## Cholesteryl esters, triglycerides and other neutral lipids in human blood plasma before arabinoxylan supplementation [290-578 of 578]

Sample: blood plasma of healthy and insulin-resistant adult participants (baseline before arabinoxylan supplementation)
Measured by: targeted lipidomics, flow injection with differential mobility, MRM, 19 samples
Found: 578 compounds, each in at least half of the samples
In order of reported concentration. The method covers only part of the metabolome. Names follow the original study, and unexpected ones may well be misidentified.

290. TG 20:5_32:1
291. TG 14:1_36:3
292. CE 12:0	seen in 18 of 19
293. TG 18:2_35:0
294. TG 20:3_34:0
295. TG 17:0_36:1
296. TG 20:3_34:3
297. TG 20:0_36:2
298. TG 16:1_38:6
299. TG 14:0_36:5
300. TG 58:8_20:4
301. TG 58:9_22:5
302. TG 20:0_34:2
303. FA 18:4
304. TG 18:3_38:5
305. TG 20:1_36:2	seen in 10 of 19
306. TG 18:2_31:1
307. DG 14:0_16:0	seen in 16 of 19
308. DG 18:0_18:1	seen in 10 of 19
309. TG 22:6_30:0
310. TG 60:11_22:6
311. TG 18:0_35:1	seen in 16 of 19
312. TG 58:6_22:5
313. TG 18:0_36:0
314. TG 18:3_36:5
315. TG 18:3_33:1
316. TG 16:0_31:0
317. DG 16:1_18:2
318. TG 60:12_22:6
319. TG 16:1_38:3
320. DG 18:2_20:4
321. TG 18:2_37:0
322. TG 18:1_37:3
323. TG 16:1_35:2	seen in 16 of 19
324. TG 18:0_38:3
325. TG 20:5_34:0
326. TG 18:1_37:1
327. TG 18:0_30:1
328. Hex2Cer 24:1
329. TG 18:2_38:1
330. TG 20:0_32:4
331. TG 16:0_35:0
332. TG 20:2_32:0
333. TG 20:1_32:1
334. TG 58:6_22:4
335. TG 22:5_30:0
336. TG 20:0_32:3
337. TG 18:3_38:4
338. DG 18:1_20:3
339. TG 15:0_36:1
340. TG 16:1_35:1	seen in 16 of 19
341. TG 18:1_26:0
342. TG 16:1_31:0
343. TG 20:0_36:3
344. TG 20:1_32:0
345. TG 18:2_36:6
346. TG 18:3_35:1
347. TG 18:0_33:1	seen in 14 of 19
348. TG 18:2_40:8
349. TG 20:4_30:0
350. TG 17:0_34:3
351. Cer 18:1;O2/16:0
352. TG 18:1_31:1	seen in 11 of 19
353. DG 14:0_18:1	seen in 18 of 19
354. Cer 18:0;O2/24:0
355. TG 20:5_34:3
356. TG 18:2_39:1
357. TG 58:7_18:0
358. TG 58:7_18:2	seen in 16 of 19
359. CE 22:1	seen in 15 of 19
360. TG 16:0_36:7
361. TG 16:0_37:1
362. TG 20:4_35:1
363. TG 22:6_33:1
364. TG 60:10_22:6
365. TG 12:0_36:4
366. TG 16:1_40:7
367. TG 58:7_22:4
368. TG 18:3_38:6
369. TG 20:2_34:3
370. TG 14:0_38:5
371. TG 18:0_38:2
372. TG 18:3_30:1
373. TG 20:4_33:1
374. TG 16:1_33:2
375. DG 18:2_18:3	seen in 18 of 19
376. TG 20:1_36:4
377. TG 20:2_36:4
378. TG 14:0_38:4
379. TG 16:1_38:2
380. TG 20:1_36:1
381. TG 58:6_18:0
382. TG 18:2_37:2
383. TG 20:2_34:0
384. TG 20:1_34:3
385. TG 14:0_35:2
386. TG 20:5_38:5
387. TG 20:3_32:2
388. TG 17:0_34:0
389. TG 18:1_38:0
390. TG 15:0_34:3
391. TG 18:0_34:4
392. TG 20:1_34:0
393. TG 16:1_40:6
394. TG 16:1_36:0
395. TG 18:1_34:5
396. TG 58:7_20:4
397. CE 22:2
398. DG 18:1_22:6	seen in 15 of 19
399. DG 18:1_20:5
400. DG 16:0_16:1	seen in 18 of 19
401. TG 14:0_38:3
402. TG 16:1_30:0	seen in 10 of 19
403. TG 16:0_40:4
404. TG 18:0_38:7
405. TG 20:2_36:1
406. Cer 18:0;O2/24:1	seen in 17 of 19
407. TG 22:5_32:2
408. TG 14:0_35:1
409. Cer 18:0;O2/22:0
410. TG 14:0_30:1
411. TG 16:1_34:4
412. TG 22:4_32:1
413. TG 17:0_32:0	seen in 16 of 19
414. TG 18:0_33:0
415. TG 16:0_28:0	seen in 12 of 19
416. TG 22:4_32:0
417. TG 18:2_37:1
418. TG 58:8_20:3
419. DG 20:0_20:0	seen in 10 of 19
420. TG 16:0_37:4
421. TG 20:1_32:2
422. TG 14:1_32:1
423. TG 18:0_30:0	seen in 11 of 19
424. TG 18:3_36:0
425. TG 58:5_18:1
426. TG 18:0_32:3
427. TG 20:2_32:2
428. TG 18:3_38:3
429. TG 18:1_34:6
430. TG 22:6_30:1
431. TG 14:1_32:0
432. TG 20:0_32:0
433. TG 18:2_26:0
434. DG 18:1_22:5	seen in 18 of 19
435. TG 58:2_18:1
436. TG 16:0_33:3
437. TG 20:3_30:0
438. TG 18:2_37:3
439. DG 12:0_16:0	seen in 16 of 19
440. TG 22:1_32:4
441. TG 15:0_34:0
442. DG 14:0_18:2	seen in 15 of 19
443. DG 18:2_20:3	seen in 18 of 19
444. TG 14:1_36:1
445. TG 58:6_20:4
446. TG 22:4_34:3
447. TG 18:2_33:3
448. TG 14:0_30:0	seen in 13 of 19
449. TG 18:2_38:8
450. TG 20:4_30:1
451. TG 12:0_36:1
452. TG 22:1_32:3
453. TG 58:7_16:0
454. TG 20:5_32:2
455. TG 58:3_18:1
456. TG 14:0_36:0
457. TG 17:0_32:2
458. TG 14:1_34:0
459. DG 16:0_22:5	seen in 14 of 19
460. DG 16:0_20:4
461. TG 18:1_32:4
462. DG 18:2_22:6
463. TG 60:10_22:5
464. TG 12:0_32:1
465. TG 18:3_33:2
466. TG 20:4_34:4
467. TG 16:0_38:0
468. TG 14:0_38:2
469. TG 18:2_28:1	seen in 12 of 19
470. TG 18:0_31:0
471. TG 18:3_33:0
472. DG 16:0_18:3	seen in 14 of 19
473. Hex2Cer 24:0	seen in 13 of 19
474. TG 22:4_34:0
475. TG 16:0_40:2
476. TG 18:2_29:0
477. TG 20:0_32:1
478. TG 60:11_22:5
479. TG 58:10_22:5
480. TG 16:0_26:0
481. Hex2Cer 18:1	seen in 17 of 19
482. DG 18:2_20:5
483. TG 20:4_33:2
484. TG 18:1_37:4	seen in 11 of 19
485. TG 14:1_34:3
486. TG 22:1_30:3
487. Cer 18:1;O2/20:0	seen in 18 of 19
488. TG 20:4_33:0
489. TG 18:3_31:0
490. TG 16:0_32:4
491. TG 14:0_34:4
492. Hex2Cer 18:0	seen in 15 of 19
493. TG 58:6_16:0
494. TG 18:0_30:2
495. TG 12:0_32:0
496. TG 18:0_28:0
497. TG 16:0_34:5
498. TG 16:0_40:3
499. Cer 18:0;O2/22:1	seen in 12 of 19
500. TG 15:0_32:2
501. TG 18:2_34:6
502. TG 18:1_26:1
503. TG 17:0_32:1	seen in 11 of 19
504. TG 16:1_28:0	seen in 18 of 19
505. TG 20:5_30:0
506. TG 20:0_32:2
507. CE 24:1	seen in 12 of 19
508. DG 18:1_20:2	seen in 13 of 19
509. TG 14:0_33:2
510. HexCer with a 20:0 acyl chain	seen in 16 of 19
511. TG 16:1_35:3	seen in 11 of 19
512. TG 16:1_30:2
513. TG 16:0_30:3
514. TG 18:1_28:2	seen in 12 of 19
515. TG 16:0_40:1
516. TG 16:0_29:1
517. Cer 18:1;O2/18:0	seen in 18 of 19
518. HexCer with a 22:1 acyl chain	seen in 18 of 19
519. TG 14:0_32:3
520. TG 14:0_38:6	seen in 12 of 19
521. TG 12:0_34:3
522. TG 16:1_32:3	seen in 13 of 19
523. TG 22:1_30:2
524. TG 18:1_29:1	seen in 14 of 19
525. TG 20:2_30:0	seen in 16 of 19
526. TG 12:0_34:0
527. DG 16:0_22:6
528. TG 20:4_31:0
529. TG 14:0_33:1	seen in 12 of 19
530. TG 20:1_30:0	seen in 18 of 19
531. TG 16:0_31:1	seen in 11 of 19
532. TG 22:4_30:0
533. TG 16:1_31:1
534. TG 16:0_29:0	seen in 16 of 19
535. TG 17:0_30:0
536. DG 18:2_22:5	seen in 14 of 19
537. TG 15:0_32:0	seen in 12 of 19
538. HexCer with a 18:0 acyl chain	seen in 16 of 19
539. TG 16:1_33:0	seen in 11 of 19
540. TG 14:0_33:0
541. TG 15:0_40:7
542. TG 18:0_28:1
543. TG 16:0_26:1	seen in 17 of 19
544. TG 20:3_30:1	seen in 18 of 19
545. TG 18:2_28:2
546. TG 16:1_36:7
547. TG 14:1_32:2	seen in 17 of 19
548. TG 18:1_30:3	seen in 11 of 19
549. TG 18:3_30:2	seen in 17 of 19
550. TG 18:1_27:0
551. TG 16:1_28:1	seen in 17 of 19
552. TG 18:3_28:0	seen in 17 of 19
553. TG 14:0_28:0	seen in 17 of 19
554. TG 18:2_30:3	seen in 18 of 19
555. Cer 18:1;O2/22:1	seen in 17 of 19
556. Cer 18:1;O2/14:0	seen in 16 of 19
557. TG 18:1_24:0	seen in 18 of 19
558. TG 14:0_30:2	seen in 17 of 19
559. TG 14:0_31:0	seen in 18 of 19
560. DG 18:0_18:3	seen in 11 of 19
561. TG 12:0_32:2	seen in 18 of 19
562. TG 17:0_30:1
563. TG 15:0_30:0	seen in 18 of 19
564. TG 20:4_30:2	seen in 18 of 19
565. TG 14:1_30:0	seen in 14 of 19
566. TG 20:4_28:0	seen in 17 of 19
567. TG 18:2_26:1	seen in 16 of 19
568. TG 12:0_30:0	seen in 13 of 19
569. TG 14:0_28:1	seen in 16 of 19
570. TG 16:0_24:0	seen in 16 of 19
571. TG 18:0_26:0	seen in 17 of 19
572. DG 16:0_20:3	seen in 10 of 19
573. TG 15:0_30:1	seen in 16 of 19
574. Cer 18:1;O2/26:0	seen in 11 of 19
575. TG 14:0_26:0	seen in 14 of 19
576. TG 18:2_24:0	seen in 14 of 19
577. TG 16:1_26:0	seen in 11 of 19
578. TG 12:0_24:0	seen in 12 of 19